Equus caballus Valine--tRNA ligase (VARS1)

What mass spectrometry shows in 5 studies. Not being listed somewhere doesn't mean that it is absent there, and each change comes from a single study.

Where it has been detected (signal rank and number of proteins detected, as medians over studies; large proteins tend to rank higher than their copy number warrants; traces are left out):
  myofibroblasts [rank 650 of 3200 (1 study)]
  synovial fluid [rank 460 of 670 (1 study)]
  left atrium [rank 1300 of 2500 (1 study)]
  articular cartilage [rank 1500 of 3000 (1 study)]
  deep digital flexor tendon [rank 1900 of 3900 (1 study)]
  common digital extensor tendon [rank 2100 of 3800 (1 study)]
  superficial digital flexor tendon [rank 2600 of 4600 (1 study)]